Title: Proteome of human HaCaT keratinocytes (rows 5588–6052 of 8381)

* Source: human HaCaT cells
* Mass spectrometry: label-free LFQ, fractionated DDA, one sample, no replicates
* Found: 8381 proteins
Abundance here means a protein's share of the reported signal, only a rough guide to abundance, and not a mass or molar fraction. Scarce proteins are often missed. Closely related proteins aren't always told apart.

BEND3: 7 ppm; THEM4: 7 ppm; PEX13: 7 ppm; GON7: 6.9 ppm; B4DKV4 (cDNA FLJ60647, highly similar to Keratin, type II cytoskeletal 6B): 6.9 ppm; IFT57: 6.9 ppm; SGTB: 6.9 ppm; ZFAND6: 6.9 ppm; YIPF1: 6.9 ppm; FYB1: 6.9 ppm; PSD4: 6.9 ppm; PHF10: 6.9 ppm; ZNHIT3: 6.9 ppm; KATNIP: 6.9 ppm; DYNLT3: 6.9 ppm; SAC3D1: 6.9 ppm; MEIS2: 6.9 ppm; MED29: 6.9 ppm; THAP11: 6.9 ppm; ALG6: 6.9 ppm; MVB12A: 6.9 ppm; UBE2J1: 6.9 ppm; ZNF280C: 6.8 ppm; APOBEC3F: 6.8 ppm; BBX: 6.8 ppm; PLIN2: 6.8 ppm; MBD1: 6.8 ppm; CDAN1: 6.8 ppm; TMEM87B: 6.8 ppm.
INTS12: 6.8 ppm; TUT1: 6.8 ppm; SIPA1: 6.8 ppm; RFX5: 6.8 ppm; CKAP2L: 6.8 ppm; TRAF3IP2: 6.8 ppm; GLCE: 6.8 ppm; CDC37L1: 6.8 ppm; KLK10: 6.8 ppm; RND3: 6.8 ppm; TAF1/TAF1L: 6.7 ppm; MAP2: 6.7 ppm; INAFM2: 6.7 ppm; DHX35: 6.7 ppm; TIPIN: 6.7 ppm; PATZ1: 6.7 ppm; CAMLG: 6.7 ppm; TP53I11: 6.7 ppm; TRPM7: 6.7 ppm; BORCS7: 6.7 ppm; ATP6V0A2: 6.7 ppm; RAB8B: 6.7 ppm; ITPKC: 6.7 ppm; E2F4: 6.7 ppm; OSBPL2: 6.7 ppm; STARD10: 6.7 ppm; PNPLA4: 6.7 ppm; SNRNP27: 6.7 ppm; ZNF462: 6.7 ppm.
C2orf49: 6.7 ppm; ERCC1: 6.7 ppm; SMPD2: 6.7 ppm; PDE6D: 6.7 ppm; PAQR7: 6.7 ppm; MMS22L: 6.6 ppm; TSEN54: 6.6 ppm; KDM1B: 6.6 ppm; PORCN: 6.6 ppm; SNTB1: 6.6 ppm; SLC12A9: 6.6 ppm; RAB22A: 6.6 ppm; ZFAND5: 6.6 ppm; MED19: 6.6 ppm; RBMS1: 6.6 ppm; ICMT: 6.6 ppm; TAOK2: 6.6 ppm; PUSL1: 6.6 ppm; KDM5C: 6.6 ppm; TMEM126B: 6.6 ppm; CTIF: 6.5 ppm; SIRT2: 6.5 ppm; CNOT6L: 6.5 ppm; CCNY: 6.5 ppm; PNKD: 6.5 ppm; SIRT1: 6.5 ppm; RCCD1: 6.5 ppm; DIS3L: 6.5 ppm; ACD: 6.5 ppm.
ANKRD27: 6.5 ppm; POGLUT3: 6.5 ppm; PCNX3: 6.5 ppm; MAPK7: 6.5 ppm; ZNF217: 6.5 ppm; PTCD1: 6.5 ppm; SNX30: 6.5 ppm; PRKRIP1: 6.5 ppm; UNK: 6.5 ppm; HMGN2: 6.5 ppm; SAP30: 6.5 ppm; PDXP: 6.5 ppm; KLHL13: 6.5 ppm; PRXL2B: 6.4 ppm; SGF29: 6.4 ppm; TTC12: 6.4 ppm; ABHD6: 6.4 ppm; RAMAC: 6.4 ppm; C15orf40: 6.4 ppm; RAB3D: 6.4 ppm; MSMO1: 6.4 ppm; PLCG2: 6.4 ppm; JAGN1: 6.4 ppm; PTGS1: 6.4 ppm; TRIM14: 6.4 ppm; POLE2: 6.4 ppm; HSD17B7: 6.4 ppm; OSGEPL1: 6.4 ppm; CREG1: 6.4 ppm.
CENPT: 6.4 ppm; KBTBD4: 6.4 ppm; NFX1: 6.4 ppm; NSUN6: 6.4 ppm; MTA3: 6.3 ppm; PXMP2: 6.3 ppm; RNASEL: 6.3 ppm; RHBDD2: 6.3 ppm; GTF2H4: 6.3 ppm; H7C0C1 (ATP synthase peripheral stalk subunit OSCP, mitochondrial): 6.3 ppm; GPATCH1: 6.3 ppm; EXTL3: 6.3 ppm; PIK3C2B: 6.3 ppm; SIGMAR1: 6.3 ppm; DENND2B: 6.3 ppm; PPP2R2D: 6.3 ppm; TMEM63B: 6.3 ppm; CABIN1: 6.3 ppm; WDR59: 6.3 ppm; MPHOSPH6: 6.3 ppm; TRIM3: 6.3 ppm; EVI5: 6.3 ppm; ZNF766: 6.3 ppm; B4DM08 (Cytochrome c oxidase assembly factor 6 homolog): 6.3 ppm; BOD1: 6.3 ppm; MICAL1: 6.3 ppm; TBC1D17: 6.3 ppm; DNAJC15: 6.3 ppm; COMMD3: 6.3 ppm.
IRF5: 6.3 ppm; DNAAF2: 6.3 ppm; MAN1A2: 6.2 ppm; TAB2: 6.2 ppm; DTX2: 6.2 ppm; PARP10: 6.2 ppm; MPLKIP: 6.2 ppm; SMG5: 6.2 ppm; NMNAT1: 6.2 ppm; EPG5: 6.2 ppm; CNTNAP5: 6.2 ppm; TTC7A: 6.2 ppm; LMTK2: 6.2 ppm; XPA: 6.2 ppm; RBM4B: 6.2 ppm; RBM15B: 6.2 ppm; ZFAND1: 6.2 ppm; ZBTB1: 6.2 ppm; ZKSCAN1: 6.2 ppm; TYW1: 6.2 ppm; B4GALT1: 6.2 ppm; MAPKBP1: 6.2 ppm; MEF2D: 6.2 ppm; AVEN: 6.1 ppm; CNOT4: 6.1 ppm; BLOC1S1: 6.1 ppm; SLC35A2: 6.1 ppm; SLC25A25: 6.1 ppm; CHCHD5: 6.1 ppm.
ELAVL2/ELAVL4: 6.1 ppm; FCF1: 6.1 ppm; PPP2R3A: 6.1 ppm; USP1: 6.1 ppm; ERVK3-1: 6.1 ppm; MED20: 6.1 ppm; USE1: 6.1 ppm; ETNK1: 6.1 ppm; TARS3: 6.1 ppm; RFT1: 6.1 ppm; OAS2: 6.1 ppm; XXYLT1: 6.1 ppm; CCDC186: 6.1 ppm; MTRES1: 6.1 ppm; ADAR: 6 ppm; FBXL19: 6 ppm; PAK6: 6 ppm; RWDD4: 6 ppm; FHIP2B: 6 ppm; RARG: 6 ppm; BCL7C: 6 ppm; MPZL2: 6 ppm; CDKN2A: 6 ppm; GTF2H3: 6 ppm; ARHGEF17: 6 ppm; HCAR2: 6 ppm; LYRM4: 6 ppm; JAK1: 6 ppm; MOCS2: 6 ppm.
G6PC3: 6 ppm; BAG4: 6 ppm; TRIAP1: 6 ppm; LDLRAP1: 6 ppm; DPH6: 6 ppm; SHKBP1: 6 ppm; RFTN1: 6 ppm; FSAF1: 6 ppm; NR2F6: 5.9 ppm; ZFYVE1: 5.9 ppm; ALG10/ALG10B: 5.9 ppm; RBPMS: 5.9 ppm; PLPP2: 5.9 ppm; MED9: 5.9 ppm; KLHL11: 5.9 ppm; ITFG1: 5.9 ppm; HSPBAP1: 5.9 ppm; LPAR1: 5.9 ppm; WDR89: 5.9 ppm; RLF: 5.9 ppm; MACO1: 5.9 ppm; D2HGDH: 5.9 ppm; CDC6: 5.9 ppm; CEACAM5: 5.9 ppm; PEX2: 5.9 ppm; TDRKH: 5.9 ppm; ZNG1B: 5.9 ppm; PAN3: 5.9 ppm; CEP20: 5.9 ppm.
ARFGEF3: 5.8 ppm; PACS2: 5.8 ppm; CRELD2: 5.8 ppm; KRT81: 5.8 ppm; GRK6: 5.8 ppm; AKAP17A: 5.8 ppm; ASH1L: 5.8 ppm; PHLPP1: 5.8 ppm; STXBP5: 5.8 ppm; USP32: 5.8 ppm; UBASH3B: 5.8 ppm; SMURF2: 5.8 ppm; NHS: 5.8 ppm; CDKN2AIPNL: 5.8 ppm; GRN: 5.8 ppm; TLE5: 5.8 ppm; PRKAB2: 5.8 ppm; TNIP1: 5.8 ppm; KMT2C: 5.8 ppm; TRAPPC6B: 5.8 ppm; SDSL: 5.8 ppm; PRR12: 5.8 ppm; CIR1: 5.8 ppm; PARD6B: 5.8 ppm; TRMT10A: 5.8 ppm; TEAD4: 5.8 ppm; SMYD3: 5.7 ppm; NDFIP2: 5.7 ppm; UBE2F: 5.7 ppm.
TMED8: 5.7 ppm; ZBTB8OS: 5.7 ppm; SARS2: 5.7 ppm; B4DZC6 (BBSome complex member BBS5): 5.7 ppm; SEPTIN6: 5.7 ppm; ZNF668: 5.7 ppm; SMTN: 5.7 ppm; OAS1: 5.7 ppm; AP1S3: 5.7 ppm; SH3RF3: 5.7 ppm; GPN3: 5.7 ppm; NAB1: 5.7 ppm; MAML1: 5.7 ppm; FGFR1OP2: 5.7 ppm; COMMD1: 5.7 ppm; GGA2: 5.7 ppm; KLHL42: 5.7 ppm; GOLGA7: 5.7 ppm; PPP3CB: 5.7 ppm; GSTM3: 5.7 ppm; KIAA0930: 5.7 ppm; KYAT1: 5.7 ppm; NAA16: 5.7 ppm; FBXO30: 5.6 ppm; MSL2: 5.6 ppm; ARIH2: 5.6 ppm; GTPBP6: 5.6 ppm; FARS2: 5.6 ppm; ENTPD5: 5.6 ppm.
PIGG: 5.6 ppm; GTF2A2: 5.6 ppm; TMEM222: 5.6 ppm; DKK1: 5.6 ppm; HAUS3: 5.6 ppm; COL4A2: 5.6 ppm; SELENOH: 5.6 ppm; B4GALT4: 5.6 ppm; TMPRSS4: 5.6 ppm; DVL1/DVL1P1: 5.6 ppm; INO80C: 5.6 ppm; ABHD17B: 5.6 ppm; RPUSD4: 5.6 ppm; ZCCHC9: 5.6 ppm; WEE1: 5.6 ppm; PDE4B: 5.6 ppm; NRAS: 5.6 ppm; TRAPPC9: 5.6 ppm; UXS1: 5.6 ppm; C6orf120: 5.5 ppm; TRIM5: 5.5 ppm; ELL2: 5.5 ppm; FRRS1: 5.5 ppm; NXT1: 5.5 ppm; DESI1: 5.5 ppm; B3KMG8 (cDNA FLJ10953 fis, clone PLACE1000380, highly similar to Zinc finger CCCH domain-containing protein 13): 5.5 ppm; FGD3: 5.5 ppm; MED11: 5.5 ppm; SLC30A9: 5.5 ppm.
TAB3: 5.5 ppm; GULP1: 5.5 ppm; ENO3: 5.5 ppm; MTMR9: 5.5 ppm; VDR: 5.5 ppm; TMUB2: 5.5 ppm; DOCK6: 5.5 ppm; KLHL7: 5.5 ppm; USP43: 5.5 ppm; F8A1: 5.5 ppm; CDT1: 5.5 ppm; RBM38: 5.5 ppm; UQCC4: 5.5 ppm; XIAP: 5.4 ppm; GAS2L1: 5.4 ppm; MAP2K6: 5.4 ppm; RC3H1: 5.4 ppm; POMT1: 5.4 ppm; B7Z286 (SH3 and PX domain-containing protein 2B): 5.4 ppm; AGGF1: 5.4 ppm; MGRN1: 5.4 ppm; WDFY3: 5.4 ppm; ALDH3B1: 5.4 ppm; NAT1: 5.4 ppm; TANK: 5.4 ppm; TRPT1: 5.4 ppm; ATG13: 5.4 ppm; BICDL2: 5.4 ppm; RECQL4: 5.4 ppm.
RAD51AP1: 5.4 ppm; MOB2: 5.4 ppm; CDIN1: 5.4 ppm; RBPJ: 5.4 ppm; THBD: 5.4 ppm; IPPK: 5.4 ppm; ARL6: 5.4 ppm; ASNSD1: 5.4 ppm; PAGR1: 5.4 ppm; B4E2K2 (cDNA FLJ55665, highly similar to A-kinase anchor protein 2): 5.4 ppm; NAA40: 5.4 ppm; SUOX: 5.4 ppm; MGAT4B: 5.4 ppm; ELF3: 5.3 ppm; WDR7: 5.3 ppm; FANCG: 5.3 ppm; SLC25A20: 5.3 ppm; BLOC1S5: 5.3 ppm; DCAF5: 5.3 ppm; SDHAF2: 5.3 ppm; CMTR2: 5.3 ppm; ALS2: 5.3 ppm; CENPS: 5.3 ppm; ALG12: 5.3 ppm; TREX1: 5.3 ppm; ZMYM1: 5.3 ppm; INAVA: 5.3 ppm; PCGF6: 5.3 ppm; MOSPD2: 5.3 ppm.
C19orf25: 5.3 ppm; RPUSD3: 5.3 ppm; SIKE1: 5.3 ppm; C7orf25: 5.3 ppm; FAIM: 5.3 ppm; JAG1: 5.3 ppm; GPSM2: 5.3 ppm; H7C0S8 (Argininosuccinate lyase): 5.3 ppm; SMPDL3B: 5.2 ppm; IL6ST: 5.2 ppm; SFT2D3: 5.2 ppm; KBTBD6: 5.2 ppm; YBEY: 5.2 ppm; TLCD1: 5.2 ppm; ANXA13: 5.2 ppm; NRBF2: 5.2 ppm; GON4L: 5.2 ppm; TRPV2: 5.2 ppm; TBP/TBPL2: 5.2 ppm; AKTIP: 5.2 ppm; MFSD6: 5.2 ppm; RHBDF2: 5.2 ppm; GMNN: 5.2 ppm; TMEM164: 5.2 ppm; ARRB2: 5.2 ppm; C1GALT1: 5.2 ppm; TTC38: 5.2 ppm; DTNBP1: 5.2 ppm; KAT6A: 5.1 ppm.
SPINDOC: 5.1 ppm; NFYA: 5.1 ppm; GSE1: 5.1 ppm; ADAT1: 5.1 ppm; ZER1: 5.1 ppm; IFT22: 5.1 ppm; Pe7Fe14: 5.1 ppm; BORCS5: 5.1 ppm; CTDSP1: 5.1 ppm; ICE1: 5.1 ppm; B4DM67 (cDNA FLJ59343, highly similar to Exportin-2): 5.1 ppm; CHMP4C: 5.1 ppm; MYORG: 5 ppm; NEU1: 5 ppm; SH3KBP1: 5 ppm; B3GALT6: 5 ppm; MBOAT2: 5 ppm; CLUAP1: 5 ppm; RBMXL1: 5 ppm; H7C417 (CRAL-TRIO domain-containing protein): 5 ppm; RPLP1: 5 ppm; NIN: 5 ppm; Q5IBP5 (non-specific serine/threonine protein kinase): 5 ppm; ZC3H6: 5 ppm; MBNL2: 5 ppm; CDS1: 5 ppm; COMTD1: 5 ppm; ACAD10: 5 ppm; NUDT22: 5 ppm.
PCSK9: 5 ppm; AHDC1: 5 ppm; RETREG2: 5 ppm; BRF1: 5 ppm; NMT2: 5 ppm; PRDM10: 5 ppm; BBLN: 5 ppm; NRF1: 5 ppm; MSI1: 4.9 ppm; MBOAT1: 4.9 ppm; RSPRY1: 4.9 ppm; DUSP10: 4.9 ppm; DYNC2I2: 4.9 ppm; TRAPPC10: 4.9 ppm; RSRC2: 4.9 ppm; SCNM1: 4.9 ppm; ATF6B: 4.9 ppm; C10orf12: 4.9 ppm; PLEKHA2: 4.9 ppm; SMURF1: 4.9 ppm; ZDHHC20: 4.9 ppm; SAMD4B: 4.9 ppm; CCNDBP1: 4.9 ppm; TNRC6A: 4.9 ppm; RTEL1: 4.9 ppm; ZNF845: 4.9 ppm; FHOD3: 4.9 ppm; CBX4: 4.9 ppm; GZF1: 4.9 ppm.
TMEM208: 4.9 ppm.